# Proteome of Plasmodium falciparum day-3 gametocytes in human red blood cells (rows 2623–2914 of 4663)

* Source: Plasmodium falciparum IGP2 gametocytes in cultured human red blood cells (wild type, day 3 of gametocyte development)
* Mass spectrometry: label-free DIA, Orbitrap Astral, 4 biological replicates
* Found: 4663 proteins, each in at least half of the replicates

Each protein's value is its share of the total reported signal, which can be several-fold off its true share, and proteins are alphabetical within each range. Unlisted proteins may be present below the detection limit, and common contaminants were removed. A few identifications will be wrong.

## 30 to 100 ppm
Arginase (ARG); Cytochrome b (coxI); Dipeptidyl aminopeptidase 1 (DPAP1); Eukaryotic translation initiation factor 6 (EIF6); Guanylate cyclase alpha (GCalpha); Iron-sulfur assembly protein IscA1 (IscA1); U6 snRNA-associated Sm-like protein LSm8 (LSM8); Methionine aminopeptidase 1b (METAP1b); Mitochondrial inner membrane magnesium transporter MIT1 (MIT1).
Dual 3',5'-cyclic-AMP and -GMP phosphodiesterase beta (PDEbeta); Uncharacterized membrane protein (PF07_0086); Merozoite surface protein P12 (PF12); NAD(P)H-hydrate epimerase (PF14_0570); Uncharacterized protein (PF3D7_0104500); Dolichyl-diphosphooligosaccharide--protein glycosyltransferase subunit OST3/OST6, putative (PF3D7_0107700); Uncharacterized protein (PF3D7_0110000); Sulfhydryl oxidase (PF3D7_0110200); Duffy-antigen binding domain-containing protein (PF3D7_0113800).
Surface-associated interspersed protein 1.3 (SURFIN 1.3) (PF3D7_0115000); Plasmodium RESA N-terminal domain-containing protein (PF3D7_0115100); ERCC1 nucleotide excision repair protein, putative (PF3D7_0203300); Acyl carrier protein (PF3D7_0208500); Ribosomal protein L12, mitochondrial, putative (PF3D7_0212200); Multidrug efflux pump, putative (PF3D7_0212800); Rhoptry neck protein 6 (PF3D7_0214900); Uncharacterized protein (PF3D7_0217200); AP complex subunit sigma (PF3D7_0217300).
Uncharacterized protein (PF3D7_0217600); Uncharacterized protein (PF3D7_0220200); Uncharacterized protein (PF3D7_0305400); Uncharacterized protein (PF3D7_0309100); Uncharacterized protein (PF3D7_0313800); Derlin (PF3D7_0314300); Circumsporozoite- and TRAP-related protein (PF3D7_0315200); Trophozoite stage antigen (PF3D7_0318700); P-type ATPase, putative (PF3D7_0319000).
Peptidase, putative (PF3D7_0321500); WD repeat-containing protein, putative (PF3D7_0321800); Cyclic amine resistance locus protein (PF3D7_0321900); mRNA 5'-phosphatase (PF3D7_0322100); Uncharacterized protein (PF3D7_0322700); Uncharacterized protein (PF3D7_0404800); Uncharacterized protein (PF3D7_0408400); Uncharacterized protein (PF3D7_0409000); Methyltransferase, putative (PF3D7_0409300).
25S rRNA (uridine-N(3))-methyltransferase BMT5-like domain-containing protein (PF3D7_0415100); Repressor of RNA polymerase III transcription MAF1 (PF3D7_0416500); Uncharacterized protein (PF3D7_0421700); AP complex subunit sigma (PF3D7_0423100); Uncharacterized protein (PF3D7_0425100); PF3D7_0508800; Uncharacterized protein (PF3D7_0508900); asparagine--tRNA ligase (PF3D7_0509600); Uncharacterized protein (PF3D7_0512500).
Apicomplexan specific coiled coil protein (PF3D7_0513100); Uncharacterized protein (PF3D7_0515600); AFG1-like ATPase, putative (PF3D7_0521800); MYND-type zinc finger protein, putative (PF3D7_0602200); Uncharacterized protein (PF3D7_0604900); Large ribosomal subunit protein uL24c (PF3D7_0605000); Aurora kinase (PF3D7_0605300); nucleoside-diphosphate kinase (PF3D7_0605600); Spindle assembly abnormal protein 6, putative (PF3D7_0607600).
Uncharacterized protein (PF3D7_0609700); GPI-anchored wall transfer protein 1, putative (PF3D7_0615300); Merozoite surface protein 10 (PF3D7_0620400); Vacuolar transporter chaperone, putative (PF3D7_0622300); Uncharacterized protein (PF3D7_0622400); ATP-dependent RNA helicase SUV3, putative (PF3D7_0623700); Ribonuclease P protein subunit p29, putative (PF3D7_0627900); PF3D7_0629900; Uncharacterized protein (PF3D7_0703200).
Basal complex transmembrane protein 2 (PF3D7_0704100); Protein phosphatase PPM12, putative (PF3D7_0704800); non-specific serine/threonine protein kinase (PF3D7_0708300); Uncharacterized protein (PF3D7_0711100); Mitochondrial ribosomal protein S5, putative (PF3D7_0713600); Transcription initiation factor IIA subunit 1, putative (PF3D7_0716400); Amine oxidase domain-containing protein (PF3D7_0716500); Uncharacterized protein (PF3D7_0717200); Uncharacterized protein (PF3D7_0719800).
tRNA(His) guanylyltransferase (PF3D7_0723000); Protein kinase, putative (PF3D7_0724600); Uncharacterized protein (PF3D7_0726600); Uncharacterized protein (PF3D7_0727100); Uncharacterized protein (PF3D7_0728300); RING zinc finger protein, putative (PF3D7_0728600); Uncharacterized protein (PF3D7_0730000); Sentrin-specific protease 2, putative (PF3D7_0801700); AP2 domain transcription factor, putative (PF3D7_0802100).
Inositol 5-phosphatase, putative (PF3D7_0802500); GRAM domain-containing protein (PF3D7_0803600.1); Methionine aminopeptidase 1c, putative (PF3D7_0804400); tRNA pseudouridine synthase, putative (PF3D7_0804600); GTPase-activating protein, putative (PF3D7_0804900); DnaJ protein, putative (PF3D7_0806500); YEATS domain-containing protein, putative (PF3D7_0807000); DNA helicase PSH3 (PF3D7_0807100); Uncharacterized protein (PF3D7_0809250).
Histone acetyltransferase subunit NuA4, putative (PF3D7_0809500); separase (PF3D7_0809600); RuvB-like helicase (PF3D7_0809700); Histone-arginine methyltransferase CARM1, putative (PF3D7_0811500); Uncharacterized protein (PF3D7_0812000); Heptatricopeptide repeat and RAP domain-containing protein, putative (PF3D7_0815100); Vacuolar protein sorting-associated protein 2, putative (PF3D7_0816200); Ribosomal RNA small subunit methyltransferase NEP1, putative (PF3D7_0821500); Large ribosomal subunit protein uL4m (PF3D7_0822000).
SNARE protein, putative (PF3D7_0826600); Translation initiation factor eIF2B subunit alpha (PF3D7_0828500); Plasmodium RESA N-terminal domain-containing protein (PF3D7_0831000); non-specific serine/threonine protein kinase (PF3D7_0902200); LCCL domain-containing protein (PF3D7_0903800); Prefoldin subunit 4 (PF3D7_0904500); Dynein heavy chain, putative (PF3D7_0905300); TFIIS N-terminal domain-containing protein (PF3D7_0905800); Vacuolar protein sorting-associated protein 46, putative (PF3D7_0906100).
CLU central domain-containing protein (PF3D7_0908500); tRNA (adenine(58)-N(1))-methyltransferase non-catalytic subunit TRM6 (PF3D7_0912800); Uncharacterized protein (PF3D7_0913600); Uncharacterized protein (PF3D7_0913700); Transcription elongation factor 1 homolog (PF3D7_0914600); Uncharacterized protein (PF3D7_0916800); glutamate--cysteine ligase (PF3D7_0918900); Chaperone, putative (PF3D7_0920100); RAP domain-containing protein (PF3D7_0921300).
Uncharacterized protein (PF3D7_0928300); Guanylate kinase (PF3D7_0928900); Uncharacterized protein (PF3D7_0929700); Uncharacterized protein (PF3D7_0934200); Gametocyte development protein 1 (PF3D7_0935400); Uncharacterized protein (PF3D7_0937100); Acyl-CoA-binding domain-containing protein 6 (PF3D7_1001200); Uncharacterized protein (PF3D7_1002300); N-terminal acetyltransferase A complex catalytic subunit ARD1, putative (PF3D7_1003300).
ADP/ATP carrier protein, putative (PF3D7_1004800); Uncharacterized protein (PF3D7_1004900); Peptidase, putative (PF3D7_1005700); Tubulin--tyrosine ligase, putative (PF3D7_1009700); PIH1 N-terminal domain-containing protein (PF3D7_1010900); Uncharacterized protein (PF3D7_1012100); Merozoite surface protein MSA180 (PF3D7_1014100); Ribonucleoside-diphosphate reductase small chain, putative (PF3D7_1015800); Rab3 GTPase-activating protein non-catalytic subunit, putative (PF3D7_1016200).
Plasmodium RESA N-terminal domain-containing protein (PF3D7_1016600); Plasmodium RESA N-terminal domain-containing protein (PF3D7_1016800); PF3D7_1017400; Inhibitor of growth protein N-terminal histone-binding domain-containing protein (PF3D7_1017600); Uncharacterized protein (PF3D7_1019100); WD repeat-containing protein, putative (PF3D7_1029200); DUF155 domain-containing protein (PF3D7_1032600); S-adenosylmethionine decarboxylase/ornithine decarboxylase (PF3D7_1033100); Duffy binding-like merozoite surface protein 2 (PF3D7_1036300).
Uncharacterized protein (PF3D7_1036600.1); Stevor (PF3D7_1040200); Centrin-4 (PF3D7_1105500); Apicoplast ribosomal protein S15, putative (PF3D7_1106100); Uncharacterized protein (PF3D7_1106900); Uncharacterized protein (PF3D7_1108100); Mitogen-activated protein kinase (PF3D7_1113900); RAP protein, putative (PF3D7_1114400); Histone-lysine N-methyltransferase SET7 (PF3D7_1115200).
Uncharacterized protein (PF3D7_1118000); Protein transport protein SEC16, putative (PF3D7_1119900); DUF4536 domain-containing protein (PF3D7_1120800); XTBD domain-containing protein, putative (PF3D7_1125900); Uncharacterized protein (PF3D7_1128900); Ubiquitin-like protein, putative (PF3D7_1132000); RRM domain-containing protein (PF3D7_1135500); Uncharacterized protein (PF3D7_1139800); Uncharacterized protein (PF3D7_1143600).
Threonylcarbamoyl-AMP synthase (PF3D7_1203500); Holocytochrome c-type synthase (PF3D7_1203600); Uncharacterized protein PF3D7_1205000 (PF3D7_1205000); O-phosphoseryl-tRNA(Sec) selenium transferase (PF3D7_1205100); Plasmodium RESA N-terminal domain-containing protein (PF3D7_1205300); Telomere repeat-binding zinc finger protein (PF3D7_1209300); DNA helicase (PF3D7_1211700); Polyubiquitin (PF3D7_1211800); Integral membrane protein GPR180, putative (PF3D7_1213500).
GPI ethanolamine phosphate transferase 3, putative (PF3D7_1214100); Perforin-like protein 2 (PF3D7_1216700); Uncharacterized protein (PF3D7_1217500); PPPDE peptidase domain-containing protein, putative (PF3D7_1217900); Uncharacterized protein (PF3D7_1220600); Heptatricopeptide repeat-containing protein, putative (PF3D7_1221500); AP2 domain transcription factor (PF3D7_1222400); Uncharacterized protein (PF3D7_1223000); Uncharacterized protein (PF3D7_1223500).
Large ribosomal subunit protein uL24c (PF3D7_1223900); Uncharacterized protein (PF3D7_1224800); Uncharacterized protein (PF3D7_1225900); Uncharacterized protein (PF3D7_1226000); non-specific serine/threonine protein kinase (PF3D7_1228300); Multidrug resistance-associated protein 2 (PF3D7_1229100); TBC domain-containing protein, putative (PF3D7_1230000); Uncharacterized protein (PF3D7_1233800); PIH1 domain-containing protein, putative (PF3D7_1235000).
Tetratricopeptide repeat protein (PF3D7_1236300); Uncharacterized protein (PF3D7_1236400); SUMO-activating enzyme subunit (PF3D7_1237000); BTB/POZ domain-containing protein, putative (PF3D7_1238700); DNA topoisomerase 2 (PF3D7_1239500); 3-hydroxyisobutyryl-CoA hydrolase (PF3D7_1240000); Polyadenylation factor subunit 2, putative (PF3D7_1241100); Kinesin, putative (PF3D7_1245600); Ankyrin-repeat protein, putative (PF3D7_1245900).
GPI mannosyltransferase 2 (PF3D7_1247300); DNA repair protein rhp16, putative (PF3D7_1250800); Uncharacterized protein (PF3D7_1250900); LisH domain-containing protein, putative (PF3D7_1303400); Uncharacterized protein (PF3D7_1306700); CCAAT-binding transcription factor, putative (PF3D7_1308100); Mitochondrial ribosomal protein S15, putative (PF3D7_1310900); Translation initiation factor IF-2, putative (PF3D7_1312400); Heptatricopeptide repeat-containing protein, putative (PF3D7_1315200).
Uncharacterized protein (PF3D7_1317700); Nucleolar complex protein 4, putative (PF3D7_1317900); Uncharacterized protein (PF3D7_1318500); Uncharacterized protein (PF3D7_1324100); Inner centromere protein ARK-binding domain-containing protein (PF3D7_1328000); PUB domain-containing protein, putative (PF3D7_1328900); Uncharacterized protein (PF3D7_1330200); Origin recognition complex subunit 1 (PF3D7_1334100); Uncharacterized protein (PF3D7_1336300).
LMBR1 domain-containing protein, putative (PF3D7_1338000); Mannosyltransferase (PF3D7_1341600); DNA repair protein RAD5, putative (PF3D7_1343400); Uncharacterized protein (PF3D7_1345400); Pre-mRNA-splicing factor SLU7 (PF3D7_1348200); Uncharacterized protein (PF3D7_1350300); Uncharacterized protein (PF3D7_1351100); Inner membrane complex protein 1f, putative (PF3D7_1351700); Regulator of chromosome condensation, putative (PF3D7_1356600).
Serine/threonine protein kinase, putative (PF3D7_1356800); Rhomboid protease ROM7, putative (PF3D7_1358300); Uncharacterized protein (PF3D7_1358400); GTP-binding protein, putative (PF3D7_1358900); High mobility group protein B4, putative (PF3D7_1359200); Uncharacterized protein (PF3D7_1363100); Nuclear fusion protein, putative (PF3D7_1363800); RNA helicase (PF3D7_1364300); Exosome complex component RRP45, putative (PF3D7_1364500).
Nuclear speckle splicing regulatory protein 1 N-terminal domain-containing protein (PF3D7_1365000); Rhoptry protein RHOP148 (PF3D7_1366400); Uncharacterized protein (PF3D7_1369600); Acyl-CoA synthetase (PF3D7_1372400); Choline kinase (PF3D7_1401800); Ribosomal protein S27a, putative (PF3D7_1402500); Uncharacterized protein (PF3D7_1404200); DNA mismatch repair protein, putative (PF3D7_1405400); CTP synthase (PF3D7_1410200).
GTP-binding protein Obg1 (PF3D7_1411600); Mini-chromosome maintenance complex-binding protein, putative (PF3D7_1412100); 30S ribosomal protein S9, putative (PF3D7_1413400); serine C-palmitoyltransferase (PF3D7_1415700); Uncharacterized protein (PF3D7_1416400); HRDC domain-containing protein (PF3D7_1417100); Cytochrome c oxidase assembly protein COX14, putative (PF3D7_1422000); Lipase, putative (PF3D7_1427100); Protein kinase, putative (PF3D7_1428500).
Mitochondrial ribosomal protein L15, putative (PF3D7_1429700); CCR4-associated factor 16, putative (PF3D7_1434000); Uncharacterized protein (PF3D7_1436400); Uncharacterized protein (PF3D7_1436700); Ribonucleoside-diphosphate reductase (PF3D7_1437200); Rad21/Rec8-like protein N-terminal domain-containing protein (PF3D7_1440100); AP-3 complex subunit mu, putative (PF3D7_1440700); Uncharacterized protein (PF3D7_1441500); TRAP-like protein (PF3D7_1442600).
WD repeat-containing protein (PF3D7_1443400); Poly(A)-specific ribonuclease PARN, putative (PF3D7_1443500); Uncharacterized protein (PF3D7_1444400); Nuclear nucleic acid-binding protein C1D (PF3D7_1445500); Polyprenol reductase, putative (PF3D7_1455900); Conserved oligomeric Golgi complex subunit 6, putative (PF3D7_1465100); Uncharacterized protein (PF3D7_1466500); DNA-3-methyladenine glycosylase II (PF3D7_1467100); 50S ribosomal protein L22, apicoplast, putative (PF3D7_1467400).
Acetyl-CoA carboxylase (PF3D7_1469600); Chloroquine resistance marker protein (PF3D7_1470800); Helicase-associated domain-containing protein (PF3D7_1475200); PF3D7_1475300; Elongation factor Ts, mitochondrial (PFC0225c); AP2/ERF domain-containing protein PFD0985w (PFD0985w); Plasma membrane resident transporter 1 (PMRT1); Pentatricopeptide repeat-containing protein 1, apicoplast (PPR1); Pentatricopeptide repeat-containing protein 2 (PPR2).
Large ribosomal subunit protein uL18c (RPL18); NAD-dependent protein deacetylase Sir2B (Sir2B); Iron-sulfur cluster assembly protein SufC (SufC); Cysteine desulfurase SufS (SufS).